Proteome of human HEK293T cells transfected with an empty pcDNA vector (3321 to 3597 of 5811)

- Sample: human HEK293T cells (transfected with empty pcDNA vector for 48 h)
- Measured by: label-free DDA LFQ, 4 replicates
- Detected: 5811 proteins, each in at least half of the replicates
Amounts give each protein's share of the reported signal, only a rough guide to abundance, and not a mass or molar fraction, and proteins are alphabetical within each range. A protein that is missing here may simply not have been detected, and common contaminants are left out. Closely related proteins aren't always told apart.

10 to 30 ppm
gene name	description
AAGAB	Alpha- and gamma-adaptin-binding protein p34
ABHD12	Lysophosphatidylserine lipase ABHD12
ABLIM1	Actin-binding LIM protein 1
ABRAXAS2	BRISC complex subunit Abraxas 2
ACTR8	Actin-related protein 8
ALG2	Alpha-1,3/1,6-mannosyltransferase ALG2
ALG8	Dolichyl pyrophosphate Glc1Man9GlcNAc2 alpha-1,3-glucosyltransferase
ALKBH1	Nucleic acid dioxygenase ALKBH1
ANKHD1	Ankyrin repeat and KH domain-containing protein 1
ANKRD17	Ankyrin repeat domain-containing protein 17
ANO10	Anoctamin-10
APC	Adenomatous polyposis coli protein
ARID4B	AT-rich interactive domain-containing protein 4B
ARIH2	E3 ubiquitin-protein ligase ARIH2
ARL2	ADP-ribosylation factor-like protein 2
ARL8A	ADP-ribosylation factor-like protein 8A
ATAD2B	ATPase family AAA domain-containing protein 2B
ATF7IP	Activating transcription factor 7-interacting protein 1
B3GLCT	Beta-1,3-glucosyltransferase
BABAM2	BRISC and BRCA1-A complex member 2
BAG5	BAG family molecular chaperone regulator 5
BAIAP2L1	BAR/IMD domain-containing adapter protein 2-like 1
BIRC6	Dual E2 ubiquitin-conjugating enzyme/E3 ubiquitin-protein ligase BIRC6
BORCS5	BLOC-1-related complex subunit 5
BROX	BRO1 domain-containing protein BROX
BTN2A1	Butyrophilin subfamily 2 member A1
C2orf49	Ashwin
C6orf120	UPF0669 protein C6orf120
C8orf82	UPF0598 protein C8orf82
CC2D1A	Coiled-coil and C2 domain-containing protein 1A
CCDC43	Coiled-coil domain-containing protein 43
CD99L2	CD99 antigen-like protein 2
CDK2AP1/CDK2AP2	Cyclin-dependent kinase 2-associated protein 1
CENPC	Centromere protein C
CEP43	Centrosomal protein 43
CHCHD1	Small ribosomal subunit protein mS37
CHD1L	Chromodomain-helicase-DNA-binding protein 1-like
CHDH	Choline dehydrogenase, mitochondrial
CHRAC1	Chromatin accessibility complex protein 1
CHTF18	Chromosome transmission fidelity protein 18 homolog
CIAO1	Probable cytosolic iron-sulfur protein assembly protein CIAO1
CIT	Citron Rho-interacting kinase
CLN6	Ceroid-lipofuscinosis neuronal protein 6
CMBL	Carboxymethylenebutenolidase homolog
CNOT10	CCR4-NOT transcription complex subunit 10
COA1	Cytochrome c oxidase assembly factor 1 homolog
COA5	Cytochrome c oxidase assembly factor 5
COASY	Bifunctional coenzyme A synthase
COG2	Conserved oligomeric Golgi complex subunit 2
COQ3	Ubiquinone biosynthesis O-methyltransferase, mitochondrial
COQ7	NADPH-dependent 3-demethoxyubiquinone 3-hydroxylase, mitochondrial
COQ8B	Atypical kinase COQ8B, mitochondrial
COX6A1	Cytochrome c oxidase subunit 6A1, mitochondrial
CPNE1	Copine-1
CREB1	Cyclic AMP-responsive element-binding protein 1
CUX1	Homeobox protein cut-like 1
CWF19L1	CWF19-like protein 1
DAXX	Death domain-associated protein 6
DCTN6	Dynactin subunit 6
DIPK2A	Divergent protein kinase domain 2A
DNMT3A	DNA (cytosine-5)-methyltransferase 3A
DRAP1	Dr1-associated corepressor
DTNA	Dystrobrevin alpha
DUS3L	tRNA-dihydrouridine(47) synthase [NAD(P)(+)]-like
DYNC1LI2	Cytoplasmic dynein 1 light intermediate chain 2
EEFSEC	Selenocysteine-specific elongation factor
EFHD1	EF-hand domain-containing protein D1
EFL1	Elongation factor-like GTPase 1
EGFR	Epidermal growth factor receptor
EIF2D	Eukaryotic translation initiation factor 2D
ERCC3	General transcription and DNA repair factor IIH helicase/translocase subunit XPB
ERGIC2	Endoplasmic reticulum-Golgi intermediate compartment protein 2
EXOC1	Exocyst complex component 1
EXOC5	Exocyst complex component 5
EXT2	Exostosin-2
FADS1	Acyl-CoA (8-3)-desaturase
FAM20B	Glycosaminoglycan xylosylkinase
FAM241A	Uncharacterized protein FAM241A
FASTKD1	FAST kinase domain-containing protein 1, mitochondrial
FKBP14	Peptidyl-prolyl cis-trans isomerase FKBP14
FMC1	Protein FMC1 homolog
FNBP4	Formin-binding protein 4
FTL	Ferritin light chain
GFER	FAD-linked sulfhydryl oxidase ALR
GGCX	Vitamin K-dependent gamma-carboxylase
GLMN	Glomulin
GMPPA	Mannose-1-phosphate guanylyltransferase regulatory subunit alpha
GNAQ	Guanine nucleotide-binding protein G(q) subunit alpha
GPC3	Glypican-3
GPD1L	Glycerol-3-phosphate dehydrogenase 1-like protein
GPX1	Glutathione peroxidase 1
GRPEL2	GrpE protein homolog 2, mitochondrial
GSN	Gelsolin
GTF2E1	General transcription factor IIE subunit 1
GTF2H1	General transcription factor IIH subunit 1
GTPBP8	GTP-binding protein 8
GTSE1	G2 and S phase-expressed protein 1
GUK1	Guanylate kinase
HAUS6	HAUS augmin-like complex subunit 6
HDGFL3	Hepatoma-derived growth factor-related protein 3
HMGN3	High mobility group nucleosome-binding domain-containing protein 3
HMMR	Hyaluronan mediated motility receptor
HOXB9	Homeobox protein Hox-B9
HSCB	Iron-sulfur cluster co-chaperone protein HscB
ICMT	Protein-S-isoprenylcysteine O-methyltransferase
IMPA1	Inositol monophosphatase 1
INTS12	Integrator complex subunit 12
ISCA1	Iron-sulfur cluster assembly 1 homolog, mitochondrial
ITGAV	Integrin alpha-V
KDM1B	Lysine-specific histone demethylase 2
KDM5A	Lysine-specific demethylase 5A
KIF20B	Kinesin-like protein KIF20B
KIF21A	Kinesin-like protein KIF21A
KIN	DNA/RNA-binding protein KIN17
LANCL2	LanC-like protein 2
LENG8	Leukocyte receptor cluster member 8
LGALS3	Galectin-3
LGMN	Legumain
LIMS1/LIMS2	LIM and senescent cell antigen-like-containing domain protein 1
LMF2	Lipase maturation factor 2
LSR	Lipolysis-stimulated lipoprotein receptor
LZIC	Protein LZIC
MAP2K4	Dual specificity mitogen-activated protein kinase kinase 4
MAP4K4	Mitogen-activated protein kinase kinase kinase kinase 4
MAPK14	Mitogen-activated protein kinase 14
MCAM	Cell surface glycoprotein MUC18
ME1	NADP-dependent malic enzyme
MEAK7	MTOR-associated protein MEAK7
MED14	Mediator of RNA polymerase II transcription subunit 14
MED20	Mediator of RNA polymerase II transcription subunit 20
MED8	Mediator of RNA polymerase II transcription subunit 8
METTL1	tRNA (guanine-N(7)-)-methyltransferase
METTL3	N(6)-adenosine-methyltransferase catalytic subunit METTL3
MFGE8	Lactadherin
MIDEAS	Mitotic deacetylase-associated SANT domain protein
MLF2	Myeloid leukemia factor 2
MOSPD2	Motile sperm domain-containing protein 2
MRPL35	Large ribosomal subunit protein bL35m
MTERF4	Transcription termination factor 4, mitochondrial
MTFP1	Mitochondrial fission process protein 1
MTMR1	Phosphatidylinositol-3-phosphate phosphatase MTMR1
MXRA7	Matrix-remodeling-associated protein 7
MYO18A	Unconventional myosin-XVIIIa
NACC1	Nucleus accumbens-associated protein 1
NAT14	Probable N-acetyltransferase 14
NCDN	Neurochondrin
NDUFV3	NADH dehydrogenase [ubiquinone] flavoprotein 3, mitochondrial
NECAP1	Adaptin ear-binding coat-associated protein 1
NELFB	Negative elongation factor B
NELFCD	Negative elongation factor C/D
NEMF	Ribosome quality control complex subunit NEMF
NEMP1	Nuclear envelope integral membrane protein 1
NEU1	Sialidase-1
NHLRC2	NHL repeat-containing protein 2
NIBAN2	Protein Niban 2
NKTR	NK-tumor recognition protein
NSMCE3	Non-structural maintenance of chromosomes element 3 homolog
NUB1	NEDD8 ultimate buster 1
NUBP1	Cytosolic Fe-S cluster assembly factor NUBP1
NUBPL	Iron-sulfur cluster transfer protein NUBPL
NUDCD2	NudC domain-containing protein 2
NXN	Nucleoredoxin
OGFOD1	Prolyl 3-hydroxylase OGFOD1
ORC5	Origin recognition complex subunit 5
OSTF1	Osteoclast-stimulating factor 1
OVCA2	Esterase OVCA2
PACSIN3	Protein kinase C and casein kinase substrate in neurons protein 3
PAG1	Phosphoprotein associated with glycosphingolipid-enriched microdomains 1
PALLD	Palladin
PARP2	Poly [ADP-ribose] polymerase 2
PARS2	Probable proline--tRNA ligase, mitochondrial
PDCD2	Programmed cell death protein 2
PDK1	[Pyruvate dehydrogenase (acetyl-transferring)] kinase isozyme 1, mitochondrial
PDP1	[Pyruvate dehydrogenase [acetyl-transferring]]-phosphatase 1, mitochondrial
PHF2	Lysine-specific demethylase PHF2
PIP4K2A	Phosphatidylinositol 5-phosphate 4-kinase type-2 alpha
PLA2G15	Lysosomal phospholipase A and acyltransferase
PM20D2	Xaa-Arg dipeptidase
POLR2G	DNA-directed RNA polymerase II subunit RPB7
POLR3C	DNA-directed RNA polymerase III subunit RPC3
POU2F1	POU domain, class 2, transcription factor 1
PPOX	Protoporphyrinogen oxidase
PPP1R9B	Neurabin-2
PPP2CA	Serine/threonine-protein phosphatase 2A catalytic subunit alpha isoform
PPP6R2	Serine/threonine-protein phosphatase 6 regulatory subunit 2
PRPS2	Ribose-phosphate pyrophosphokinase 2
PRPSAP1	Phosphoribosyl pyrophosphate synthase-associated protein 1
PRR3	Proline-rich protein 3
PSMG1	Proteasome assembly chaperone 1
PSMG2	Proteasome assembly chaperone 2
PTDSS1	Phosphatidylserine synthase 1
PTDSS2	Phosphatidylserine synthase 2
PTP4A2	Protein tyrosine phosphatase type IVA 2
QNG1	Queuosine 5'-phosphate N-glycosylase/hydrolase
QPRT	Nicotinate-nucleotide pyrophosphorylase [carboxylating]
QTRT1	Queuine tRNA-ribosyltransferase catalytic subunit 1
RAB24	Ras-related protein Rab-24
RAB3D	Ras-related protein Rab-3D
RABGGTA	Geranylgeranyl transferase type-2 subunit alpha
RABL3	Rab-like protein 3
RAD23A	UV excision repair protein RAD23 homolog A
RANBP6	Ran-binding protein 6
RAP2B	Ras-related protein Rap-2b
RGPD3/RGPD4	RanBP2-like and GRIP domain-containing protein 3
RING1	E3 ubiquitin-protein ligase RING1
RNASEH2C	Ribonuclease H2 subunit C
RNF126	E3 ubiquitin-protein ligase RNF126
RNF138	E3 ubiquitin-protein ligase RNF138
RNF214	RING finger protein 214
ROBO1	Roundabout homolog 1
RPE/RPEL1	Ribulose-phosphate 3-epimerase
RTF2	Replication termination factor 2
SAP30BP	SAP30-binding protein
SCAMP4	Secretory carrier-associated membrane protein 4
SCARB1	Scavenger receptor class B member 1
SDF2	Stromal cell-derived factor 2
SEC11C	Signal peptidase complex catalytic subunit SEC11C
SHTN1	Shootin-1
SKIC2	Superkiller complex protein 2
SLC35E1	Solute carrier family 35 member E1
SLC39A6	Zinc transporter ZIP6
SLC4A7	Sodium bicarbonate cotransporter 3
SLC7A1	High affinity cationic amino acid transporter 1
SMIM12	Small integral membrane protein 12
SNTB1	Beta-1-syntrophin
SPDL1	Protein Spindly
SPECC1L	Cytospin-A
SPG21	Maspardin
SRC	Proto-oncogene tyrosine-protein kinase Src
STAT3	Signal transducer and activator of transcription 3
STEEP1	STING ER exit protein
STIM2	Stromal interaction molecule 2
STK4	Serine/threonine-protein kinase 4
STX8	Syntaxin-8
TAF2	Transcription initiation factor TFIID subunit 2
TAOK1	Serine/threonine-protein kinase TAO1
TATDN1	Deoxyribonuclease TATDN1
TEFM	Transcription elongation factor, mitochondrial
THUMPD3	tRNA (guanine(6)-N(2))-methyltransferase THUMP3
TM2D3	TM2 domain-containing protein 3
TM9SF1	Transmembrane 9 superfamily member 1
TMEM87A	Transmembrane protein 87A
TMT1B	Thiol S-methyltransferase TMT1B
TMX4	Thioredoxin-related transmembrane protein 4
TNIK	TRAF2 and NCK-interacting protein kinase
TNPO2	Transportin-2
TOLLIP	Toll-interacting protein
TPD52L1	Tumor protein D53
TRAPPC3	Trafficking protein particle complex subunit 3
TRIAP1	TP53-regulated inhibitor of apoptosis 1
TRIM4	E3 ubiquitin-protein ligase TRIM4
TRMT5	tRNA (guanine(37)-N(1))-methyltransferase
TRMT61A	tRNA (adenine(58)-N(1))-methyltransferase catalytic subunit TRMT61A
TTF1	Transcription termination factor 1
TUBGCP2	Gamma-tubulin complex component 2
TXNL4A	Thioredoxin-like protein 4A
TYMS	Thymidylate synthase
UBE2A	Ubiquitin-conjugating enzyme E2 A
UBR5	E3 ubiquitin-protein ligase UBR5
UNG	Uracil-DNA glycosylase
USP15	Ubiquitin carboxyl-terminal hydrolase 15
USP16	Ubiquitin carboxyl-terminal hydrolase 16
USP42	Ubiquitin carboxyl-terminal hydrolase 42
VEZT	Vezatin
VKORC1L1	Vitamin K epoxide reductase complex subunit 1-like protein 1
VMA22	Vacuolar ATPase assembly protein VMA22
VPS26B	Vacuolar protein sorting-associated protein 26B
VPS28	Vacuolar protein sorting-associated protein 28 homolog
VPS4A	Vacuolar protein sorting-associated protein 4A
VPS72	Vacuolar protein sorting-associated protein 72 homolog
WASHC3	WASH complex subunit 3
WDR55	WD repeat-containing protein 55
WDR70	WD repeat-containing protein 70
WRAP53	Telomerase Cajal body protein 1
YEATS4	YEATS domain-containing protein 4
YIPF3	Protein YIPF3
ZMYM2	Zinc finger MYM-type protein 2